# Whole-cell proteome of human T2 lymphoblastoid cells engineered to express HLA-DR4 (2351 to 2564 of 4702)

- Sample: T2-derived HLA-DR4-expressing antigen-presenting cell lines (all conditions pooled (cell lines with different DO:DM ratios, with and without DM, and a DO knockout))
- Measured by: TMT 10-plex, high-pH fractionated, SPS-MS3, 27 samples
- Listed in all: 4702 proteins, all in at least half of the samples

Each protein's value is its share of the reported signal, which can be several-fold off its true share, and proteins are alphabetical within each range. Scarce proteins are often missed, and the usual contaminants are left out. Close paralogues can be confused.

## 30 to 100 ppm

| Gene | Accession |
| --- | --- |
| A8K0B9 | A8K0B9 |
| A8K4M5 | A8K4M5 |
| A8K4Z6 | A8K4Z6 |
| A8K7D9 | A8K7D9 |
| ABHD10 | Q9NUJ1 |
| ACBD3 | Q9H3P7 |
| ACBD6 | A0A024R915 |
| ACSF3 | Q4G176 |
| AGPAT5 | Q9NUQ2 |
| AKT2 | P31751 |
| ANKRD44 | Q8N8A2 |
| ARHGEF18 | Q6ZSZ5 |
| ARHGEF6 | Q15052 |
| ARID1B | Q8NFD5 |
| ARID2 | Q68CP9 |
| ARL6IP5 | A0A024R371 |
| ATF2 | P15336 |
| ATG3 | Q9NT62 |
| ATP11C | Q8NB49 |
| ATP6AP2 | O75787 |
| ATP6V0A1 | Q93050 |
| ATP6V0A2 | Q9Y487 |
| ATR | Q13535 |
| AUP1 | Q9Y679 |
| B2R4C9 | B2R4C9 |
| B2R673 | B2R673 |
| B2R9K5 | B2R9K5 |
| B2R9T9 | B2R9T9 |
| B2RD51 | B2RD51 |
| B3KNS8 | B3KNS8 |
| B3KTL8 | B3KTL8 |
| B4DEF8 | B4DEF8 |
| BAG5 | Q9UL15 |
| BRD9 | Q9H8M2 |
| BTAF1 | A0A0A0MTH9 |
| C14orf43 | A0A024R689 |
| C6orf11 | B0UZZ8 |
| CAMK1D | Q8IU85 |
| CBX1 | Q6IBN6 |
| CCDC25 | Q86WR0 |
| CD2BP2 | A0A024QZC1 |
| CDK6 | Q00534 |
| CDK7 | P50613 |
| CDV3 | Q9UKY7 |
| CEP170 | Q5SW79 |
| CEP250 | Q9BV73 |
| CHTOP | Q9Y3Y2 |
| CIT | O14578 |
| CLPP | Q16740 |
| COA7 | Q96BR5 |
| CTSH | P09668 |
| CUL5 | Q93034 |
| CYFIP1 | Q7L576 |
| DAAM1 | Q9Y4D1 |
| DAZAP1/MEF2D | Q5IRN2 |
| DENR | A0A024RBR3 |
| DFNA5 | A0A024RA58 |
| DLGAP4 | Q9Y2H0 |
| DNAJC3 | Q13217 |
| DPH6 | Q7L8W6 |
| DYNC1LI2 | A0A024R6Z0 |
| EEF2K | O00418 |
| EHBP1 | A0A140VK17 |
| EHMT1 | Q9H9B1 |
| EHMT2 | A0A0G2JIR1 |
| ELOA | Q14241 |
| ELOC | Q15369 |
| ETFDH | A7UNU5 |
| EXOC6 | Q8TAG9 |
| EXOSC1 | Q9Y3B2 |
| FAM91A1 | Q658Y4 |
| FTSJ1 | A0A0S2Z5C9 |
| FYTTD1 | A0A024R9K4 |
| GALK2 | Q01415 |
| GDAP1 | Q8TB36 |
| GMPPA | Q96IJ6 |
| GNL2 | Q5T0F3 |
| GORASP2 | Q9H8Y8 |
| GSK3B | P49841 |
| GTF3C3 | Q9Y5Q9 |
| GUSB | P08236 |
| GYG1 | P46976 |
| H1-10 | Q92522 |
| H6PD | O95479 |
| HAX1 | O00165 |
| hCG_1995540 | A0A024R0J7 |
| hCG_39762 | A0A024R4Y2 |
| HDHD5 | Q9BXW7 |
| HEL32 | V9HWA6 |
| HLA-E | P13747 |
| HMGN2 | P05204 |
| HSH2D | Q96JZ2 |
| INTS4 | Q96HW7 |
| IPO11 | Q9UI26 |
| ITCH | Q96J02 |
| IXL | B4DUA7 |
| JPT1 | Q9UK76 |
| KDM2A | I3VM53 |
| KGD4 | P82909 |
| KIAA0415 | A4D1Z4 |
| KIAA1012 | A0A024RC31 |
| KIFC1 | Q9BW19 |
| LEMD3 | Q9Y2U8 |
| LGP1 | A0A024R1Y7 |
| LTV1 | Q96GA3 |
| MACROH2A2 | Q9P0M6 |
| MAD2L1 | Q13257 |
| MADD | A0A0A0MRB5 |
| MAP7D3 | Q8IWC1 |
| MAPKAPK2 | P49137 |
| MARS2 | Q96GW9 |
| MBD3 | O95983 |
| MED23 | Q5JWT2 |
| MED8 | Q96G25 |
| METTL1 | A0A024RB62 |
| MFAP1 | P55081 |
| MICAL3 | Q7RTP6 |
| MKLN1 | Q9UL63 |
| MORF4L1 | B3KTM8 |
| MRI1 | Q9BV20 |
| MRPL1 | Q9BYD6 |
| MRPL4 | A0A024R7C5 |
| MRPL53 | Q96EL3 |
| MRPS18A | Q5QPA5 |
| MRPS7 | J3QLS3 |
| MTG2 | Q9H4K7 |
| MYO6 | A0A0A0MRM8 |
| NAGA | A0A024R1Q5 |
| NBN | A6H8Y5 |
| NCDN | Q9UBB6 |
| NCK2 | O43639 |
| NDUFA8 | P51970 |
| NENF | Q9UMX5 |
| NHLRC2 | Q8NBF2 |
| NIPSNAP3A | Q9UFN0 |
| NMRAL1 | Q9HBL8 |
| NOL9 | Q5SY16 |
| NSD2 | O96028 |
| NUP37 | Q8NFH4 |
| NUSAP1 | Q9BXS6 |
| ORC3 | Q9UBD5 |
| OSGEPL1 | Q9H4B0 |
| PAK1 | A0A024R5P0 |
| PDCD6 | O75340 |
| PDXK | O00764 |
| PEX19 | A0A0S2Z497 |
| PIK3C3 | Q8NEB9 |
| PIN1 | Q13526 |
| PLCB2 | Q00722 |
| PM20D2 | Q8IYS1 |
| POLD2 | A0A087WWF6 |
| PPP1R21 | Q6ZMI0 |
| PQBP1 | A0A0S2Z556 |
| PRKRA | O75569 |
| PRORP | O15091 |
| PRRC1 | Q96M27 |
| PRRC2B | Q5JSZ5 |
| PSME4 | Q14997 |
| PTGES2 | Q9H7Z7 |
| PTRH2 | J3KQ48 |
| PURA | Q00577 |
| PUS10 | Q3MIT2 |
| Q8NCK5 | Q8NCK5 |
| QPRT | Q15274 |
| QRSL1 | Q9H0R6 |
| RAB9A | P51151 |
| RBCK1 | Q9BYM8 |
| REL | Q04864 |
| REXO2 | Q9Y3B8 |
| RING1 | Q06587 |
| RPAP1 | Q9BWH6 |
| RPL37A | P61513 |
| RSRC2 | Q7L4I2 |
| SACS | Q9NZJ4 |
| SAP130 | Q9H0E3 |
| SCYL2 | A0A0U1RQQ9 |
| SEC62 | Q99442 |
| SLC25A4 | A0A0S2Z3H3 |
| SLFN11 | Q7Z7L1 |
| SMAP | O00193 |
| SNRPE | P62304 |
| SNU13 | B1AHD1 |
| SPAG9 | A0A087X2D8 |
| SPARC | D3DQH8 |
| SSR4 | P51571 |
| STRN | O43815 |
| STX4 | Q12846 |
| SUMO2 | P61956 |
| SYNE2 | Q8WXH0 |
| TBCE | Q15813 |
| TCF20 | Q9UGU0 |
| TEX10 | A0A024R169 |
| TFG | Q92734 |
| TH1L | H0UI80 |
| TIA1 | P31483 |
| TIMELESS | Q9UNS1 |
| TMEM237 | Q96Q45 |
| TNFAIP2 | Q03169 |
| TNFAIP8 | O95379 |
| TPD52 | P55327 |
| TRAPPC3 | A0A087WWM0 |
| TRMT112 | Q9UI30 |
| TUT1 | F5H0R1 |
| UBE2L3 | A0A024R1A4 |
| USF2 | Q15853 |
| USP3 | Q9Y6I4 |
| VCPIP1 | Q96JH7 |
| VPS18 | Q9P253 |
| WDR18 | Q9BV38 |
| XPC | A0A024R2M8 |
| XPO6 | Q96QU8 |
| ZCCHC8 | Q6NZY4 |
| ZFPL1 | O95159 |
| ZZEF1 | O43149 |